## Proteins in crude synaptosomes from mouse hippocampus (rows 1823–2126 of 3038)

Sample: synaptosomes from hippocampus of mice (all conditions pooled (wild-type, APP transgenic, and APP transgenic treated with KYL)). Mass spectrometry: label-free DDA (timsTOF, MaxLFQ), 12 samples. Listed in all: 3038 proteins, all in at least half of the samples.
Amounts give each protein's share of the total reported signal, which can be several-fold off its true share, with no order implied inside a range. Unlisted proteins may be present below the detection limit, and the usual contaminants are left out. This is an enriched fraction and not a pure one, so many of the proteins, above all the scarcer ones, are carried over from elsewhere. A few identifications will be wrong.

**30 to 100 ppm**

| Symbol | Accession | Name | Usual location |
| --- | --- | --- | --- |
| Aars1 | Q8BGQ7 | Alanine--tRNA ligase, cytoplasmic | cytoplasm and nucleus |
| Abhd16a | Q9Z1Q2 | Phosphatidylserine lipase ABHD16A | membrane |
| Acadsb | Q9DBL1 | Short/branched chain specific acyl-CoA dehydrogenase, mitochondrial | mitochondrion |
| Acan | Q61282 | Aggrecan core protein | secreted and extracellular space |
| Acyp2 | P56375 | Acylphosphatase-2 |  |
| Adam10 | O35598 | Disintegrin and metalloproteinase domain-containing protein 10 | cell membrane and Golgi |
| Adcyap1r1 | P70205 | Pituitary adenylate cyclase-activating polypeptide type I receptor | cell membrane |
| Adgrb2 | Q8CGM1 | Adhesion G protein-coupled receptor B2 | cell membrane and secreted |
| Agfg1 | Q8K2K6 | Arf-GAP domain and FG repeat-containing protein 1 | nucleus and cytoplasmic vesicle |
| Agl | F8VPN4 | Glycogen debranching enzyme |  |
| Alad | P10518 | Delta-aminolevulinic acid dehydratase | cytoplasm and cytosol |
| Amer2 | Q8CCJ4 | APC membrane recruitment protein 2 | cell membrane |
| Ampd2 | Q9DBT5 | AMP deaminase 2 |  |
| Anxa2 | P07356 | Annexin A2 | secreted and extracellular space |
| Apex1 | P28352 | DNA repair nuclease/redox regulator APEX1 | nucleus and nucleolus |
| Api5 | O35841 | Apoptosis inhibitor 5 | nucleus and cytoplasm |
| Aplp2 | Q06335 | Amyloid beta precursor like protein 2 | cell membrane and nucleus |
| Apoa1 | Q00623 | Apolipoprotein A-I | secreted |
| Apod | P51910 | Apolipoprotein D | secreted |
| Arcn1 | Q5XJY5 | Coatomer subunit delta | cytoplasm and Golgi |
| Arfgef3 | Q3UGY8 | Brefeldin A-inhibited guanine nucleotide-exchange protein 3 | cytoplasmic vesicle and secretory vesicle |
| Arhgap44 | Q5SSM3 | Rho GTPase-activating protein 44 | cell projection and dendritic spine |
| Arhgef7 | Q9ES28 | Rho guanine nucleotide exchange factor 7 | cell junction and focal adhesion |
| Atp6ap1 | Q9R1Q9 | V-type proton ATPase subunit S1 | endoplasmic reticulum and cytoplasmic vesicle |
| Atxn2 | O70305 | Ataxin-2 | cytoplasm |
| B2m | P01887 | Beta-2-microglobulin | secreted |
| Bcas3 | Q8CCN5 | BCAS3 microtubule associated cell migration factor | nucleus and cytoplasm |
| Bckdk | O55028 | Branched-chain alpha-ketoacid dehydrogenase kinase | mitochondrion |
| Bcr | Q6PAJ1 | Breakpoint cluster region protein | postsynaptic density and cell projection |
| Blvra | Q9CY64 | Biliverdin reductase A | cytoplasm and cytosol |
| Bnip1 | Q6QD59 | Vesicle transport protein SEC20 | endoplasmic reticulum and mitochondrion |
| Bnip3 | O55003 | BCL2/adenovirus E1B 19 kDa protein-interacting protein 3 | mitochondrion |
| Borcs5 | Q9D920 | BLOC-1-related complex subunit 5 | lysosome |
| Bpnt2 | Q80V26 | Golgi-resident adenosine 3',5'-bisphosphate 3'-phosphatase | Golgi |
| Btbd8 | D3YUB6 | BTB/POZ domain-containing protein 8 | cell projection and axon |
| C1ql2 | Q8CFR0 | Complement C1q-like protein 2 | secreted |
| C1qtnf4 | Q8R066 | Complement C1q tumor necrosis factor-related protein 4 | secreted |
| Cab39 | Q06138 | Calcium-binding protein 39 | cytoplasm |
| Cacna1c | Q01815 | Voltage-dependent L-type calcium channel subunit alpha-1C | cell membrane and sarcolemma |
| Cacna2d2 | Q6PHS9 | Voltage-dependent calcium channel subunit alpha-2/delta-2 | membrane |
| Cacnb2 | Q8CC27 | Voltage-dependent L-type calcium channel subunit beta-2 | cell membrane and sarcolemma |
| Camk2n1 | Q6QWF9 | Calcium/calmodulin-dependent protein kinase II inhibitor 1 | synapse and cell projection |
| Cbarp | Q66L44 | Voltage-dependent calcium channel beta subunit-associated regulatory protein | cytoplasmic vesicle and secretory vesicle |
| Cbr4 | Q91VT4 | 3-oxoacyl-[acyl-carrier-protein] reductase | mitochondrion |
| Ccdc127 | Q3TC33 | Coiled-coil domain-containing protein 127 |  |
| Ccdc28a | G3UX80 | Coiled-coil domain-containing 28A |  |
| Ccdc47 | Q9D024 | PAT complex subunit CCDC47 | endoplasmic reticulum and rough endoplasmic reticulum membrane |
| Ccdc88a | Q5SNZ0 | Girdin | cell membrane and cytoplasm |
| Cdc42bpb | Q7TT50 | Serine/threonine-protein kinase MRCK beta | cytoplasm and cell membrane |
| Cdipt | Q8VDP6 | CDP-diacylglycerol--inositol 3-phosphatidyltransferase | endoplasmic reticulum and cell membrane |
| Cep170 | Q6A065 | Centrosomal protein of 170 kDa | cytoplasm and cytoskeleton |
| Cep170b | Q80U49 | Centrosomal protein of 170 kDa protein B | cytoplasm and cytoskeleton |
| Clstn3 | Q99JH7 | Calsyntenin-3 | postsynaptic cell membrane and endoplasmic reticulum |
| Cmpk2 | Q3U5Q7 | UMP-CMP kinase 2, mitochondrial | mitochondrion |
| Cnpy3 | Q9DAU1 | Protein canopy homolog 3 | endoplasmic reticulum |
| Cntn4 | Q69Z26 | Contactin-4 | cell membrane and secreted |
| Comt | O88587 | Catechol O-methyltransferase | cytoplasm and cell membrane |
| Copa | Q8CIE6 | Coatomer subunit alpha | cytoplasm and Golgi |
| Copb1 | Q9JIF7 | Coatomer subunit beta | cytoplasm and Golgi |
| Copb2 | O55029 | Coatomer subunit beta' | cytoplasm and cytosol |
| Cops5 | O35864 | COP9 signalosome complex subunit 5 | cytoplasm and cytosol |
| Cops7a | Q9CZ04 | COP9 signalosome complex subunit 7a | cytoplasm and nucleus |
| Coro2b | Q8BH44 | Coronin-2B | cytoplasm and cytoskeleton |
| Cox20 | Q9D7J4 | Cytochrome c oxidase assembly protein COX20, mitochondrial | mitochondrion |
| Cpne1 | Q8C166 | Copine-1 | nucleus and cytoplasm |
| Crtac1 | Q8R555 | Cartilage acidic protein 1 | secreted and extracellular space |
| Crtc1 | Q68ED7 | CREB-regulated transcription coactivator 1 | cytoplasm and nucleus |
| Csnk1g3 | Q8C4X2 | Casein kinase I isoform gamma-3 | cytoplasm |
| Csnk2a2 | O54833 | Casein kinase II subunit alpha' | nucleus and cytoplasm |
| Cul3 | Q9JLV5 | Cullin-3 | nucleus and Golgi |
| Cyld | Q80TQ2 | Ubiquitin carboxyl-terminal hydrolase CYLD | cytoplasm and perinuclear region |
| Cyth1 | Q9QX11 | Cytohesin-1 | cell membrane and cytoplasm |
| D430041D05Rik | A0A2R8VHF1 | RIKEN cDNA D430041D05 gene |  |
| Dab2ip | Q3UHC7 | Disabled homolog 2-interacting protein | cytoplasm and cell membrane |
| Dap3 | Q9ER88 | Small ribosomal subunit protein mS29 | mitochondrion |
| Dcc | P70211 | Netrin receptor DCC | membrane |
| Ddb1 | Q3U1J4 | DNA damage-binding protein 1 | cytoplasm and nucleus |
| Ddx39b | Q9Z1N5 | Spliceosome RNA helicase Ddx39b | nucleus and cytoplasm |
| Dgkg | Q91WG7 | Diacylglycerol kinase gamma | membrane and cytoplasm |
| Dgki | D3YWQ0 | Diacylglycerol kinase iota | cell projection and axon |
| Dhrs4 | Q99LB2 | Dehydrogenase/reductase SDR family member 4 | peroxisome |
| Dip2a | D3Z7D3 | Disco-interacting protein 2 homolog A |  |
| Diras2 | Q5PR73 | GTP-binding protein Di-Ras2 | cell membrane |
| Dnajb1 | Q9QYJ3 | DnaJ homolog subfamily B member 1 | cytoplasm and nucleus |
| Dnajb12 | Q9QYI4 | DnaJ homolog subfamily B member 12 | endoplasmic reticulum and nucleus |
| Dnajb14 | Q149L6 | DnaJ homolog subfamily B member 14 | endoplasmic reticulum and nucleus |
| Dnajc3 | Q91YW3 | DnaJ homolog subfamily C member 3 | endoplasmic reticulum |
| Dnajc7 | Q9QYI3 | DnaJ homolog subfamily C member 7 | cytoplasm and nucleus |
| Dock9 | Q8BIK4 | Dedicator of cytokinesis protein 9 | endomembrane system |
| Drg1 | P32233 | Developmentally-regulated GTP-binding protein 1 | nucleus and cytoplasm |
| Dusp3 | Q9D7X3 | Dual specificity protein phosphatase 3 | nucleus and cytoplasm |
| Ecsit | Q9QZH6 | Evolutionarily conserved signaling intermediate in Toll pathway, mitochondrial | cytoplasm and nucleus |
| Edf1 | Q9JMG1 | Endothelial differentiation-related factor 1 | cytoplasm and nucleus |
| Eif3d | O70194 | Eukaryotic translation initiation factor 3 subunit D | cytoplasm |
| Eif3i | Q9QZD9 | Eukaryotic translation initiation factor 3 subunit I | cytoplasm |
| Eif3l | Q8QZY1 | Eukaryotic translation initiation factor 3 subunit L | cytoplasm |
| Eif4g2 | Q62448 | Eukaryotic translation initiation factor 4 gamma 2 |  |
| Eif4g3 | Q80XI3 | Eukaryotic translation initiation factor 4 gamma 3 |  |
| Eif5 | P59325 | Eukaryotic translation initiation factor 5 | cytoplasm |
| Eipr1 | Q8K0G5 | EARP and GARP complex-interacting protein 1 | Golgi |
| Elavl1 | P70372 | ELAV-like protein 1 | cytoplasm and nucleus |
| Elavl2 | B1AXZ4 | ELAV-like protein |  |
| Emc1 | Q8C7X2 | ER membrane protein complex subunit 1 | endoplasmic reticulum |
| Eml4 | Q3UMY5 | Echinoderm microtubule-associated protein-like 4 | cytoplasm and cytoskeleton |
| Entpd2 | O55026 | Ectonucleoside triphosphate diphosphohydrolase 2 | cell membrane |
| Epb41l1 | E9PV14 | Band 4.1-like protein 1 |  |
| Epha6 | Q62413 | Ephrin type-A receptor 6 | membrane |
| Ephb2 | P54763 | Ephrin type-B receptor 2 | cell membrane and cell projection |
| Eri3 | Q8C460 | ERI1 exoribonuclease 3 |  |
| Ero1a | Q8R180 | ERO1-like protein alpha | endoplasmic reticulum and Golgi |
| Evl | P70429 | Ena/VASP-like protein | cytoplasm and cytoskeleton |
| Exoc2 | Q9D4H1 | Exocyst complex component 2 | midbody and midbody ring |
| Faah | O08914 | Fatty-acid amide hydrolase 1 | endoplasmic reticulum and Golgi |
| Fam171a2 | A2A699 | Protein FAM171A2 | membrane |
| Fam177a1 | Q8BR63 | Protein FAM177A1 |  |
| Fam81a | Q3UXZ6 | Protein FAM81A | postsynaptic density and cytoplasm |
| Fbxl16 | A2RT62 | F-box/LRR-repeat protein 16 |  |
| Fgfr1op2 | Q9CRA9 | FGFR1 oncogene partner 2 homolog | cytoplasm |
| Fgfr3 | Q61851 | Fibroblast growth factor receptor 3 | cell membrane and cytoplasmic vesicle |
| Fmnl1 | Q9JL26 | Formin-like protein 1 | cytoplasm and cell membrane |
| Fmr1 | P35922 | Fragile X messenger ribonucleoprotein 1 | cytoplasm and cytoplasmic ribonucleoprotein granule |
| Fn3krp | Q8K274 | Ketosamine-3-kinase |  |
| Fnbp1 | Q80TY0 | Formin-binding protein 1 | cytoplasm and cytoskeleton |
| Galnt17 | Q7TT15 | Polypeptide N-acetylgalactosaminyltransferase 17 | Golgi |
| Gars1 | Q9CZD3 | Glycine--tRNA ligase | cytoplasm and mitochondrion |
| Gatd1 | Q8BFQ8 | Glutamine amidotransferase-like class 1 domain-containing protein 1 | secreted and early endosome |
| Gcdh | Q60759 | Glutaryl-CoA dehydrogenase, mitochondrial | mitochondrion |
| Get3 | O54984 | ATPase GET3 | cytoplasm and endoplasmic reticulum |
| Golga2 | Q921M4 | Golgin subfamily A member 2 | Golgi and endoplasmic reticulum |
| Gpc5 | Q8CAL5 | Glypican-5 | cell membrane and secreted |
| Grk2 | Q99MK8 | Beta-adrenergic receptor kinase 1 | cytoplasm and cell membrane |
| Grm2 | Q14BI2 | Metabotropic glutamate receptor 2 | cell membrane and synapse |
| Hdgf | P51859 | Hepatoma-derived growth factor | nucleus and cytoplasm |
| Hip1 | Q8VD75 | Huntingtin-interacting protein 1 | cytoplasm and nucleus |
| Hmgb1 | P63158 | High mobility group protein B1 | nucleus and cytoplasm |
| Hp1bp3 | Q3TEA8 | Heterochromatin protein 1-binding protein 3 | nucleus and chromosome |
| Hscb | Q8K3A0 | Iron-sulfur cluster co-chaperone protein HscB | cytoplasm and mitochondrion |
| Impact | O55091 | Protein IMPACT | cytoplasm |
| Iqsec3 | Q3TES0 | IQ motif and SEC7 domain-containing protein 3 | cytoplasm and postsynaptic density |
| Itgb1 | P09055 | Integrin beta-1 | cell membrane and cell projection |
| Kars1 | Q99MN1 | Lysine--tRNA ligase | cytoplasm and cytosol |
| Kcnd2 | Q9Z0V2 | A-type voltage-gated potassium channel KCND2 | cell membrane and cell projection |
| Kcnj3 | P63250 | G protein-activated inward rectifier potassium channel 1 | membrane |
| Kcnma1 | Q08460 | Calcium-activated potassium channel subunit alpha-1 | cell membrane |
| Khsrp | Q3U0V1 | Far upstream element-binding protein 2 | nucleus and cytoplasm |
| Kpnb1 | P70168 | Importin subunit beta-1 | cytoplasm and nucleus |
| Lman1 | Q9D0F3 | Protein ERGIC-53 | endoplasmic reticulum and Golgi |
| Lrrc47 | Q505F5 | Leucine-rich repeat-containing protein 47 |  |
| Lrrc4b | P0C192 | Leucine-rich repeat-containing protein 4B | membrane and presynaptic cell membrane |
| Lynx1 | P0DP60 | Ly-6/neurotoxin-like protein 1 | cell membrane and cell projection |
| Lztfl1 | Q9JHQ5 | Leucine zipper transcription factor-like protein 1 | cytoplasm |
| Maip1 | Q8BHE8 | m-AAA protease-interacting protein 1, mitochondrial | mitochondrion |
| Map4k3 | Q99JP0 | Mitogen-activated protein kinase kinase kinase kinase 3 |  |
| Mat2a | Q3THS6 | S-adenosylmethionine synthase isoform type-2 |  |
| Mcat | Q8R3F5 | Malonyl-CoA-acyl carrier protein transacylase, mitochondrial | mitochondrion |
| Mfge8 | P21956 | Lactadherin | membrane and secreted |
| Mob4 | Q6PEB6 | MOB-like protein phocein | cytoplasm and perinuclear region |
| Mogs | Q80UM7 | Mannosyl-oligosaccharide glucosidase | endoplasmic reticulum |
| Mpp3 | Q6XE40 | MAGUK p55 subfamily member 3 |  |
| Mrpl1 | Q99N96 | Large ribosomal subunit protein uL1m | mitochondrion |
| Mrpl39 | Q9JKF7 | Large ribosomal subunit protein mL39 | mitochondrion |
| Mrpl40 | Q9Z2Q5 | Large ribosomal subunit protein mL40 | mitochondrion |
| Mrps22 | Q9CXW2 | Small ribosomal subunit protein mS22 | mitochondrion |
| Mrps23 | Q8VE22 | Small ribosomal subunit protein mS23 | mitochondrion |
| Mrps30 | Q9D0G0 | Large ribosomal subunit protein mL65 | mitochondrion |
| Mrps34 | Q9JIK9 | Small ribosomal subunit protein mS34 | mitochondrion |
| Mrrf | Q9D6S7 | Ribosome-recycling factor, mitochondrial | mitochondrion |
| Msrb2 | Q78J03 | Methionine-R-sulfoxide reductase B2, mitochondrial | mitochondrion |
| Mtor | Q9JLN9 | Serine/threonine-protein kinase mTOR | lysosome and endoplasmic reticulum |
| Mtres1 | Q9CQF4 | Mitochondrial transcription rescue factor 1 | mitochondrion |
| Myef2 | A2ATP5 | Myelin expression factor 2 |  |
| Nae1 | Q8VBW6 | NEDD8-activating enzyme E1 regulatory subunit | cell membrane |
| Ncstn | P57716 | Nicastrin | membrane and cytoplasmic vesicle membrane |
| Ndufa11 | Q9D8B4 | NADH dehydrogenase [ubiquinone] 1 alpha subcomplex subunit 11 | mitochondrion |
| Ndufv3 | Q3U422 | NADH dehydrogenase [ubiquinone] flavoprotein 3, mitochondrial |  |
| Nlrx1 | Q3TL44 | NLR family member X1 | mitochondrion |
| Nova2 | A0A1W2P872 | RNA-binding protein Nova-2 | nucleus |
| Nrp2 | O35375 | Neuropilin-2 | membrane |
| Nsg1 | Q62092 | Neuronal vesicle trafficking-associated protein 1 | membrane and Golgi |
| Ntng1 | Q8R4G0 | Netrin-G1 | cell membrane |
| Oga | Q9EQQ9 | Protein O-GlcNAcase | cytoplasm and nucleus |
| Osbpl8 | B9EJ86 | Oxysterol-binding protein-related protein 8 | endoplasmic reticulum and nucleus |
| Oxsr1 | Q6P9R2 | Serine/threonine-protein kinase OSR1 | cytoplasm |
| Pabpc4 | A3KFU5 | Polyadenylate-binding protein |  |
| Pafah1b2 | Q61206 | Platelet-activating factor acetylhydrolase IB subunit alpha2 | cytoplasm |
| Pam | P97467 | Peptidyl-glycine alpha-amidating monooxygenase | cytoplasmic vesicle and secretory vesicle membrane |
| Pam16 | Q9CQV1 | Mitochondrial import inner membrane translocase subunit TIM16 | mitochondrion |
| Pars2 | Q8CFI5 | Probable proline--tRNA ligase, mitochondrial | mitochondrion |
| Pcdh10 | E9PX28 | Protocadherin 10 |  |
| Pcsk2 | P21661 | Neuroendocrine convertase 2 | cytoplasmic vesicle and secretory vesicle |
| Pdcd10 | Q8VE70 | Programmed cell death protein 10 | cytoplasm and Golgi |
| Pdpr | Q7TSQ8 | Pyruvate dehydrogenase phosphatase regulatory subunit, mitochondrial | mitochondrion |
| Pex19 | Q8VCI5 | Peroxisomal biogenesis factor 19 | cytoplasm and peroxisome |
| Pi4k2a | Q2TBE6 | Phosphatidylinositol 4-kinase type 2-alpha | Golgi and membrane raft |
| Pik3r4 | Q8VD65 | Phosphoinositide 3-kinase regulatory subunit 4 | late endosome and cytoplasmic vesicle |
| Pisd | Q8BSF4 | Phosphatidylserine decarboxylase proenzyme, mitochondrial | mitochondrion and cytoplasm |
| Pitpnb | P53811 | Phosphatidylinositol transfer protein beta isoform | Golgi and endoplasmic reticulum |
| Pla2g7 | Q60963 | Platelet-activating factor acetylhydrolase | secreted and extracellular space |
| Plekhb1 | Q9QYE9 | Pleckstrin homology domain-containing family B member 1 | membrane and cytoplasm |
| Plpbp | Q9Z2Y8 | Pyridoxal phosphate homeostasis protein |  |
| Plxnb2 | B2RXS4 | Plexin-B2 | cell membrane |
| Pmm1 | O35621 | Phosphomannomutase 1 | cytoplasm |
| Pnpla8 | Q8K1N1 | Calcium-independent phospholipase A2-gamma | endoplasmic reticulum and mitochondrion |
| Ppp1r12a | Q9DBR7 | Protein phosphatase 1 regulatory subunit 12A | cytoplasm and cytoskeleton |
| Ppp1r2 | Q9DCL8 | Protein phosphatase inhibitor 2 |  |
| Preb | Q9WUQ2 | Guanine nucleotide-exchange factor SEC12 | endoplasmic reticulum and nucleus |
| Prep | Q9QUR6 | Prolyl endopeptidase | cytoplasm |
| Prickle1 | Q3U5C7 | Prickle-like protein 1 | nucleus and cytoplasm |
| Prmt1 | Q9JIF0 | Protein arginine N-methyltransferase 1 | nucleus and nucleoplasm |
| Prps1 | Q9D7G0 | Ribose-phosphate pyrophosphokinase 1 |  |
| Prrc2c | Q3TLH4 | Protein PRRC2C | cytoplasm and stress granule |
| Prxl2b | Q9DB60 | Prostamide/prostaglandin F synthase | cytoplasm and cytosol |
| Psmc3 | O88685 | 26S proteasome regulatory subunit 6A | cytoplasm and nucleus |
| Psmc4 | P54775 | 26S proteasome regulatory subunit 6B | cytoplasm and nucleus |
| Psmd12 | Q9D8W5 | 26S proteasome non-ATPase regulatory subunit 12 |  |
| Psmd3 | P14685 | 26S proteasome non-ATPase regulatory subunit 3 |  |
| Psmd7 | P26516 | 26S proteasome non-ATPase regulatory subunit 7 |  |
| Psmd9 | Q9CR00 | 26S proteasome non-ATPase regulatory subunit 9 |  |
| Ptcd3 | Q14C51 | Small ribosomal subunit protein mS39 | mitochondrion |
| Ptprj | Q64455 | Receptor-type tyrosine-protein phosphatase eta | cell membrane and cell projection |
| Pum2 | Q80U58 | Pumilio homolog 2 | cytoplasm and cytoplasmic granule |
| Rab21 | P35282 | Ras-related protein Rab-21 | endoplasmic reticulum and Golgi |
| Rab4a | P56371 | Ras-related protein Rab-4A | membrane and cytoplasm |
| Rabep1 | O35551 | Rab GTPase-binding effector protein 1 | cytoplasm and early endosome |
| Rabggta | Q9JHK4 | Geranylgeranyl transferase type-2 subunit alpha |  |
| Rap1gap | A2ALS5 | Rap1 GTPase-activating protein 1 | Golgi |
| Rasgrf1 | P27671 | Ras-specific guanine nucleotide-releasing factor 1 |  |
| Rgs20 | Q9QZB1 | Regulator of G-protein signaling 20 | membrane and nucleus |
| Rmdn1 | Q9DCV4 | Regulator of microtubule dynamics protein 1 | cytoplasm and cytoskeleton |
| Rnf214 | Q8BFU3 | RING finger protein 214 |  |
| Rps5 | D3YYM6 | 40S ribosomal protein S5 |  |
| Rras2 | P62071 | Ras-related protein R-Ras2 | cell membrane and Golgi |
| RTRAF | Q9CQE8 | RNA transcription, translation and transport factor protein | nucleus and cytoplasm |
| Ruvbl2 | Q9WTM5 | RuvB-like 2 | nucleus and nucleoplasm |
| S1pr1 | O08530 | Sphingosine 1-phosphate receptor 1 | cell membrane and endosome |
| Scn2b | Q56A07 | Sodium channel regulatory subunit beta-2 | cell membrane and cell projection |
| Scn3b | Q8BHK2 | Sodium channel regulatory subunit beta-3 | cell membrane |
| Sdc3 | Q64519 | Syndecan-3 | cell membrane |
| Sdf2l1 | Q9ESP1 | Stromal cell-derived factor 2-like protein 1 | endoplasmic reticulum |
| Sec31a | Q3UPL0 | Protein transport protein Sec31A | cytoplasm and cytoplasmic vesicle |
| Sez6l2 | Q4V9Z5 | Seizure 6-like protein 2 | cell membrane and endoplasmic reticulum |
| Sh3bgrl | Q9JJU8 | Adapter Sh3bgrl | cytoplasm and cytosol |
| Sh3gl1 | Q62419 | Endophilin-A2 | cytoplasm and early endosome membrane |
| Sh3gl3 | A0A0R4J0B8 | Endophilin-A3 |  |
| Shmt2 | Q9CZN7 | Serine hydroxymethyltransferase, mitochondrial | mitochondrion and cytoplasm |
| Sipa1l3 | G3X9J0 | Signal-induced proliferation-associated 1-like protein 3 | apical cell membrane |
| Slc25a10 | Q9QZD8 | Mitochondrial dicarboxylate carrier | mitochondrion |
| Slc25a27 | Q9D6D0 | Mitochondrial uncoupling protein 4 | mitochondrion and cell projection |
| Slc29a2 | Q61672 | Equilibrative nucleoside transporter 2 | apical cell membrane and basolateral cell membrane |
| Slc4a7 | F8VQC9 | Anion exchange protein |  |
| Slc6a15 | Q8BG16 | Sodium-dependent neutral amino acid transporter B(0)AT2 | membrane |
| Slc7a5 | Q9Z127 | Large neutral amino acids transporter small subunit 1 | apical cell membrane and cell membrane |
| Slc9a6 | A1L3P4 | Sodium/hydrogen exchanger 6 | endosome membrane and recycling endosome membrane |
| Slit1 | Q80TR4 | Slit homolog 1 protein | secreted |
| Smap1 | Q91VZ6 | Stromal membrane-associated protein 1 | cell membrane |
| Snap23 | O09044 | Synaptosomal-associated protein 23 | cell membrane and synapse |
| Snx2 | Q9CWK8 | Sorting nexin-2 | early endosome membrane and cell projection |
| Sorl1 | O88307 | Sortilin-related receptor | Golgi and endosome membrane |
| Specc1 | Q5SXY1 | Cytospin-B | nucleus and membrane |
| Spg7 | Q3ULF4 | Mitochondrial inner membrane m-AAA protease component paraplegin | mitochondrion |
| Srgap2 | Q91Z67 | SLIT-ROBO Rho GTPase-activating protein 2 | cell membrane and cell projection |
| Srprb | P47758 | Signal recognition particle receptor subunit beta | endoplasmic reticulum |
| Stim1 | P70302 | Stromal interaction molecule 1 | cell membrane and endoplasmic reticulum |
| Stmn2 | P55821 | Stathmin-2 | cytoplasm and perinuclear region |
| Stxbp5 | Q8K400 | Syntaxin-binding protein 5 | cytoplasm and cell membrane |
| Suox | Q8R086 | Sulfite oxidase, mitochondrial | mitochondrion |
| Syt12 | Q920N7 | Synaptotagmin-12 | cytoplasmic vesicle and secretory vesicle |
| Tamm41 | Q3TUH1 | Phosphatidate cytidylyltransferase, mitochondrial | mitochondrion |
| Tanc2 | A2A690 | Protein TANC2 | cell projection and dendritic spine |
| Taok1 | Q5F2E8 | Serine/threonine-protein kinase TAO1 | cytoplasm |
| Tardbp | Q921F2 | TAR DNA-binding protein 43 | nucleus and cytoplasm |
| Tars1 | Q9D0R2 | Threonine--tRNA ligase 1, cytoplasmic | cytoplasm |
| Tbl2 | Q9R099 | Transducin beta-like protein 2 |  |
| Tcea1 | P10711 | Transcription elongation factor A protein 1 | nucleus |
| Tecpr1 | Q80VP0 | Tectonin beta-propeller repeat-containing protein 1 | cytoplasmic vesicle and autophagosome membrane |
| Tenm3 | Q9WTS6 | Teneurin-3 | cell membrane and cell projection |
| Tenm4 | Q3UHK6 | Teneurin-4 | cell membrane and cell projection |
| Thsd7a | Q69ZU6 | Thrombospondin type-1 domain-containing protein 7A | cell membrane and cell projection |
| Timm29 | Q8BGX2 | Mitochondrial import inner membrane translocase subunit Tim29 | mitochondrion |
| Tjp2 | Q9Z0U1 | Tight junction protein 2 | cell junction and adherens junction |
| Tmcc2 | Q80W04 | Transmembrane and coiled-coil domains protein 2 | endoplasmic reticulum |
| Tmed2 | Q9R0Q3 | Transmembrane emp24 domain-containing protein 2 | cytoplasmic vesicle membrane and cytoplasmic vesicle |
| Tmem43 | Q9DBS1 | Transmembrane protein 43 | endoplasmic reticulum and nucleus |
| Tmx2 | Q9D710 | Thioredoxin-related transmembrane protein 2 | endoplasmic reticulum and mitochondrion |
| Trappc9 | Q3U0M1 | Trafficking protein particle complex subunit 9 | Golgi and endoplasmic reticulum |
| Tsn | Q62348 | Translin | cytoplasm and nucleus |
| Tstd3 | Q9D0B5 | Thiosulfate sulfurtransferase/rhodanese-like domain-containing protein 3 |  |
| Ube2k | P61087 | Ubiquitin-conjugating enzyme E2 K | cytoplasm |
| Ubfd1 | Q78JW9 | Ubiquitin domain-containing protein UBFD1 |  |
| Ubl3 | Q9Z2M6 | Ubiquitin-like protein 3 | cell membrane |
| Ubxn6 | Q99PL6 | UBX domain-containing protein 6 | cytoplasm and cytosol |
| Usp14 | Q9JMA1 | Ubiquitin carboxyl-terminal hydrolase 14 | cytoplasm and cell membrane |
| Usp9x | P70398 | Ubiquitin carboxyl-terminal hydrolase 9X | cytoplasm and cytosol |
| Vcpip1 | Q8CDG3 | Deubiquitinating protein VCPIP1 | nucleus and cytoplasm |
| Vps16 | Q920Q4 | Vacuolar protein sorting-associated protein 16 homolog | late endosome membrane and lysosome |
| Vps53 | Q8CCB4 | Vacuolar protein sorting-associated protein 53 homolog | Golgi and endosome membrane |
| Vwa8 | Q8CC88 | von Willebrand factor A domain-containing protein 8 | mitochondrion |
| Wars2 | Q9CYK1 | Tryptophan--tRNA ligase, mitochondrial | mitochondrion |
| Wdr47 | Q8CGF6 | WD repeat-containing protein 47 | cytoplasm and cytoskeleton |
| Ybx1 | P62960 | Y-box-binding protein 1 | cytoplasm and nucleus |
| Yme1l1 | O88967 | ATP-dependent zinc metalloprotease YME1L1 | mitochondrion |
| Ythdf2 | Q91YT7 | YTH domain-containing family protein 2 | cytoplasm and cytosol |
| Ythdf3 | Q8BYK6 | YTH domain-containing family protein 3 | cytoplasm and cytosol |
| Zfyve1 | Q810J8 | Zinc finger FYVE domain-containing protein 1 | Golgi and endoplasmic reticulum |